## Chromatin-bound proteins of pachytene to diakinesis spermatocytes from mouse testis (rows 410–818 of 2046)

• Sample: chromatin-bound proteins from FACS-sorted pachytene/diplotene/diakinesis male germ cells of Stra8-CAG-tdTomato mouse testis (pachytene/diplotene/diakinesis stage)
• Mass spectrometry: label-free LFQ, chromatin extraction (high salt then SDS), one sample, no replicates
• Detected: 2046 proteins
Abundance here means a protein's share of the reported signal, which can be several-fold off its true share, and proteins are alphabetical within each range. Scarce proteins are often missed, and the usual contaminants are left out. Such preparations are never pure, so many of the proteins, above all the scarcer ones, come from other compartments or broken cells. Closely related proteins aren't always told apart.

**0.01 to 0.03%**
gene	usual location
A430005L14Rik	nucleus
Acat1	mitochondrion
Adnp	nucleus and chromosome
Afg2a	cytoplasm and mitochondrion
Akap8	nucleus and nucleolus
Akap9	Golgi and cytoplasm
Ap2a1	cell membrane and membrane
Apex1	nucleus and nucleolus
Aqr	nucleus and nucleoplasm
Arid2	nucleus
Asz1	cytoplasm
Atad2	nucleus
Aurkc	nucleus and chromosome
Baz1b	nucleus
Baz2a	nucleus and nucleolus
Bbs2	cell projection and cilium membrane
Bcas2	nucleus and nucleolus
Bms1	
Brd1	nucleus and chromosome
Brd3	nucleus and chromosome
Bysl	cytoplasm and nucleus
Cabcoco1	cytoplasm and cytoskeleton
Canx	endoplasmic reticulum and mitochondrion
Cbx1	nucleus
Cbx3	nucleus
Cbx5	nucleus and chromosome
Ccdc13	cytoplasm and cytoskeleton
Ccnk	nucleus
Cct3	cytoplasm
Cct6a	cytoplasm
Cd2bp2	cytoplasm and nucleus
Cdc40	nucleus
Cdc73	nucleus
Cdca8	nucleus and nucleolus
Cdk1	nucleus and cytoplasm
Cdk5rap3	endoplasmic reticulum and cytoplasm
Cdk7	nucleus and cytoplasm
Cdkn2aip	nucleus and nucleoplasm
Celf1	nucleus and cytoplasm
Cep131	cytoplasm and cytoskeleton
Cfap74	cytoplasm and cytoskeleton
Chrac1	nucleus
Ckap2	cytoplasm and cytoskeleton
Coil	nucleus and cajal body
Cox4i1	mitochondrion
Cox5a	mitochondrion
Cpsf4	nucleus
Crnkl1	nucleus
Csde1	cytoplasm and stress granule
Csnk2a2	nucleus and cytoplasm
Csnk2b	nucleus
Cstf1	nucleus
Ctdspl2	
Ctnnbl1	nucleus
Cwc15	nucleus
Cyc1	mitochondrion
Daxx	cytoplasm and nucleus
Dcaf7	cytoplasm and nucleus
Ddb1	cytoplasm and nucleus
Ddx21	nucleus and nucleolus
Ddx42	cytoplasm and nucleus
Ddx43	
Ddx46	nucleus and cajal body
Dek	nucleus
Dhrs1	endoplasmic reticulum
Dhx30	cytoplasm and mitochondrion
Dhx8	nucleus
Dido1	cytoplasm and nucleus
Dkc1	nucleus and nucleolus
Dkkl1	secreted and cytoplasmic vesicle
Dmap1	nucleus and cytoplasm
Dnaaf4	nucleus and cytoplasm
Dnaja1	membrane and cytoplasm
Dnaja2	membrane
Dnajb6	cytoplasm and perinuclear region
Dnajc10	endoplasmic reticulum
Dnajc8	nucleus
Dynll1	cytoplasm and cytoskeleton
Edc4	cytoplasm and p-body
Eef1g	
Eif2s1	cytoplasm and stress granule
Eif2s2	cytoplasm and cytosol
Eif2s3y	
Eif3a	cytoplasm and cytoskeleton
Eif3b	cytoplasm and stress granule
Eif3c	cytoplasm
Eif3e	cytoplasm and nucleus
Eif3f	cytoplasm
Eif3g	cytoplasm and nucleus
Eif3h	cytoplasm
Eif3i	cytoplasm
Eif3k	nucleus and cytoplasm
Eif3l	cytoplasm
Eif4e	cytoplasm and p-body
Eif4g3	
Eif5a/Eif5a2	cytoplasm and nucleus
Eloa	nucleus
Ercc2	nucleus and cytoplasm
Ercc3	nucleus
Espl1	cytoplasm and nucleus
Exd2	mitochondrion and nucleus
Fam98a	
Fam98b	nucleus and cytoplasm
Farsa	cytoplasm
Fkbp3	nucleus
Fkbp6	cytoplasm and cytosol
Fubp1	nucleus
Fxr2	cytoplasm and cytoplasmic ribonucleoprotein granule
G3bp1	cytoplasm and cytosol
G3bp2	cytoplasm and stress granule
Gm14692	
Gmps	cytoplasm and cytosol
Gpat2	mitochondrion
Gpx4	mitochondrion and cytoplasm
Gtf2e1	nucleus
Gtf2h1	nucleus
Gtf2h2	nucleus
Gtf2h3	nucleus
Gtf2h4	nucleus
Gtf2i	cytoplasm and nucleus
Gtpbp4	nucleus and nucleolus
H1f10	
H2bw2	
Hcfc2	cytoplasm and nucleus
Hdgfl2	cytoplasm and nucleus
Hormad1	nucleus and chromosome
Hp1bp3	nucleus and chromosome
Hsd17b4	peroxisome
Hsp90b1	endoplasmic reticulum and sarcoplasmic reticulum lumen
Hspa4l	cytoplasm and nucleus
Ift122	cell projection and cilium
Ift140	cytoplasm and cytoskeleton
Igf2bp3	nucleus and cytoplasm
Immt	mitochondrion
Impdh2	cytoplasm and nucleus
Irak1bp1	cytoplasm and nucleus
Iws1	nucleus
Kat7	nucleus and chromosome
Kctd18	
Kctd19	nucleus
Kdm5a	nucleus and nucleolus
Kif20a	Golgi and cytoplasm
Kpna3	cytoplasm and nucleus
Lactb	mitochondrion
Lancl2	nucleus and cytoplasm
Larp1	cytoplasm and cytoplasmic granule
Ldhc	cytoplasm
Leo1	nucleus
Lmna	nucleus and nucleoplasm
Lrrc49	cytoplasm and cytoskeleton
LRWD1	nucleus and chromosome
Lsm14b	cytoplasm and cytoplasmic ribonucleoprotein granule
Lsm2	nucleus
Lsm4	nucleus
Lsm6	cytoplasm and nucleus
Lsm8	nucleus
Luc7l2	nucleus and nucleoplasm
Lypd10	
Lypd11	
Map4	cytoplasm and cytoskeleton
Mdn1	
Meioc	cytoplasm and nucleus
Mfap1b/Mfap1a	nucleus
Mnat1	nucleus
Morc3	nucleus and nucleoplasm
Mov10l1	cytoplasm
Mpg	cytoplasm and mitochondrion
Mphosph8	nucleus and chromosome
Mrto4	nucleus and nucleolus
Mta1	nucleus and cytoplasm
Mtch2	mitochondrion
Mtrex	nucleus and nucleoplasm
Mybbp1a	nucleus and nucleolus
Myh10	cell projection and lamellipodium
Nap1l1	nucleus and cytoplasm
Ncbp2	nucleus and cytoplasm
Ncbp3	nucleus and cytoplasm
Ndufs1	mitochondrion
Nifk	nucleus and nucleolus
Nipbl	nucleus and chromosome
Nol8	nucleus and nucleolus
Nsd2	nucleus and chromosome
Nsmce2	nucleus and chromosome
Nup133	nucleus and nuclear pore complex
Nup153	nucleus and nuclear pore complex
Nup155	nucleus and nuclear pore complex
Nup160	nucleus and nuclear pore complex
Nup205	
Nup214	nucleus and nuclear pore complex
Nup35	nucleus and nuclear pore complex
Nup43	chromosome and centromere
Nup50	nucleus and nuclear pore complex
Nup62	nucleus and nuclear pore complex
Nxt1	nucleus and cytoplasm
Pabpc2	
Paf1	nucleus
Paip1	cytoplasm
Pbrm1	nucleus
Pcbp3	cytoplasm
Pcf11	nucleus
Pdhx	mitochondrion
Pdia3	endoplasmic reticulum and melanosome
Pds5b	nucleus
Pelp1	nucleus and nucleolus
Pgam5	mitochondrion
Phb2	mitochondrion and cytoplasm
Phf2	nucleus and nucleolus
Pnkp	nucleus
Poc1a	cytoplasm and cytoskeleton
Polb	nucleus and cytoplasm
Poldip3	nucleus and cytoplasm
Polr1d	nucleus and nucleolus
Polr2b	nucleus
Polr2c	nucleus
Polr2e	nucleus and nucleolus
Polr2g	nucleus
Polr2h	nucleus and nucleolus
Pou5f2	nucleus
Ppig	nucleus
Ppih	nucleus and cytoplasm
Ppil1	nucleus
Ppp1cb	cytoplasm and nucleus
Ppp1r10	nucleus and chromosome
Ppp1r8	nucleus
Ppp2r1b	
Prdx1	cytoplasm
Prmt1	nucleus and nucleoplasm
Prp4k	nucleus and chromosome
Prpf3	nucleus
Prpf31	nucleus and cajal body
Prpf38a	nucleus
Prpf38b	nucleus
Prpf40b	nucleus
Psmb6	cytoplasm and nucleus
Qki	cytoplasm and nucleus
Ranbp2	nucleus and nuclear pore complex
Raver1	nucleus and cytoplasm
Rbbp6	nucleus and nucleolus
Rbm12b2	
Rbm15	nucleus and nucleoplasm
Rbm22	nucleus and cytoplasm
Rbm26	
Rbm27	cytoplasm and nucleus
Rbm44	cytoplasm
Rbm46	cytoplasm
Rcc1	nucleus and chromosome
Rexo5	
Rpf2	nucleus and nucleolus
Rpl10	cytoplasm
Rpl30	cytoplasm
Rpl36a	cytoplasm
Rpl37a	cytoplasm
Rpl38	cytoplasm
Rplp2	
Rprd1a	nucleus
Rprd2	
Rps10	cytoplasm and nucleus
Rps15	cytoplasm
Rps19	cytoplasm and nucleus
Rps21	cytoplasm and cytosol
Rrp12	nucleus and nucleolus
Rrs1	nucleus and nucleolus
Samm50	mitochondrion and cytoplasm
Scaper	
Sdad1	nucleus and nucleolus
Set	cytoplasm and cytosol
Setx	nucleus and nucleoplasm
Sf1	nucleus
Six6os1	chromosome
Slain2	cytoplasm and cytoskeleton
Slc25a3	mitochondrion
Smarca4	nucleus
Smarcb1	nucleus
Smarcc1	nucleus and cytoplasm
Smarcc2	nucleus
Smarce1	nucleus
Smc1b	nucleus and chromosome
Smc3	nucleus and chromosome
Smc5	nucleus and chromosome
Smc6	nucleus and chromosome
Smndc1	nucleus and cajal body
Snrpb2	nucleus
Snrpc	nucleus
Spag17	cytoplasm and cytoskeleton
Spc25	nucleus and chromosome
Spice1	cytoplasm and cytoskeleton
Sprtn	nucleus and chromosome
Srek1	nucleus
Srpk1	cytoplasm and nucleus
Ssx2ip	cell junction and adherens junction
St13	cytoplasm
Stau1	cytoplasm and rough endoplasmic reticulum
Stk31	
Strap	cytoplasm and nucleus
Strbp	cytoplasm and cytoskeleton
Stt3a	endoplasmic reticulum
Stt3b	endoplasmic reticulum
Sumo2	nucleus and pml body
Supt4h1b/Supt4h1a	nucleus
Supt5h	nucleus
Supt6h	nucleus
Sycp1	nucleus and chromosome
Sympk	cytoplasm and cytoskeleton
Taf15	
Tamm41	mitochondrion
Tarbp2	cytoplasm and perinuclear region
Tasor	nucleus and chromosome
Tbc1d31	cytoplasm and cytoskeleton
Tbp/Tbpl2	nucleus
Tcea2	nucleus
Tcof1	nucleus and nucleolus
Tcp1	cytoplasm and cytosol
Tdrd12	
Tdrkh	cytoplasm and mitochondrion
Terf1	nucleus and chromosome
Tex10	nucleus and nucleolus
Tex14	cytoplasm and midbody
Thoc1	nucleus and nucleoplasm
Thoc2	nucleus and cytoplasm
Thoc2l	
Thoc3	nucleus
Thoc6	nucleus
Thyn1	nucleus
Topbp1	nucleus and chromosome
Tox4	nucleus and chromosome
Tp53bp1	nucleus and chromosome
Tpr	
Tpx2	nucleus and cytoplasm
Trim28	nucleus
Ttc21b	cytoplasm and cytoskeleton
Txnrd3	cytoplasm and nucleus
Ubap2l	nucleus and chromosome
Ube2i	nucleus and cytoplasm
Uggt2	
Uhrf1	nucleus
Upf1	cytoplasm and p-body
Uqcrc1	mitochondrion
Uqcrc2	mitochondrion
Urb1	nucleus and nucleolus
Urb2	
Utp15	nucleus and nucleolus
Vapa	endoplasmic reticulum and cell membrane
Vcp	cytoplasm and cytosol
Vim	cytoplasm and cytoskeleton
Wdr18	nucleus and nucleolus
Wdr19	cell projection and cilium
Wdr33	nucleus
Wdr35	cytoplasm and cytoskeleton
Wdr5	nucleus
Wdr82	nucleus and chromosome
Xab2	nucleus
Xpo1	cytoplasm and nucleus
Xrcc4	nucleus and chromosome
Ylpm1	nucleus
Ythdc1	nucleus
Ythdc2	cytoplasm and perinuclear region
Ythdf2	cytoplasm and cytosol
Yy1	nucleus and cytoplasm
Zfr	nucleus and cytoplasm
Znf541	nucleus
Znf800	nucleus
Zp3r	cytoplasmic vesicle and secretory vesicle

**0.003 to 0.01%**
symbol	usual location
Ap2m1	cell membrane and membrane
Atad3a	mitochondrion
Aurka	cytoplasm and cytoskeleton
Bbs1	cell projection and cilium membrane
Blm	nucleus
Brd7	nucleus and chromosome
Cfap20	nucleus and cytoplasm
Ckap4	endoplasmic reticulum and cell membrane
Clgn	endoplasmic reticulum
Clint1	cytoplasm and perinuclear region
Cnbp	
Cul9	cytoplasm
Cwc22	nucleus
Dars1	cytoplasm
Dgke	membrane and cytoplasm
Dnttip1	nucleus
Frg1	nucleus and cajal body
Hnrnpa1	
Hyou1	endoplasmic reticulum
Iqcd	cytoplasm and cytoskeleton
Kif23	nucleus and cytoplasm
Mad2l1	nucleus and chromosome
Mak16	nucleus and nucleolus
Mre11	nucleus and chromosome
Nek1	nucleus and cytoplasm
Nsmce1	nucleus and chromosome
Nsmce4a	
Pcid2	cytoplasm and nucleus
Pdia6	endoplasmic reticulum and cell membrane
Phf10	nucleus
Ppp2ca/Ppp2cb	cytoplasm and nucleus
Psmb5	cytoplasm and nucleus
Pum1	cytoplasm and p-body
Racgap1	nucleus and cytoplasm
Rae1	cytoplasm and nucleus
Recql	nucleus
Safb2	cytoplasm and nucleus
Spats2	cytoplasm
Ssbp1	mitochondrion
Stag3	nucleus and chromosome
Tax1bp1	cytoplasm and mitochondrion
Tdrd9	cytoplasm and nucleus
Tex12	chromosome
Ufl1	endoplasmic reticulum and cytoplasm
Wdr37	cytoplasm and nucleus
Wdr43	nucleus and nucleolus
Xrn2	nucleus and nucleolus